**L,D-transpeptidase 1 (ldtA), Mycobacterium tuberculosis [O53638]**

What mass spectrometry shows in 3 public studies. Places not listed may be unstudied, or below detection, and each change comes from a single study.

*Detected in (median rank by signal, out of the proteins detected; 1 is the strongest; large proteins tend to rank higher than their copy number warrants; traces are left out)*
* cultured cells: #1300 of 2000 (1 study)

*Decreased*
* acid stress pH 4.5 vs pH 6.5 — cell lysate of Mycobacterium tuberculosis clinical isolate S169 cultures — 4.6× (n=3)
* acid stress pH 4.5 vs pH 6.5 — culture filtrate of Mycobacterium tuberculosis clinical isolate S169 cultures — 13× (n=3)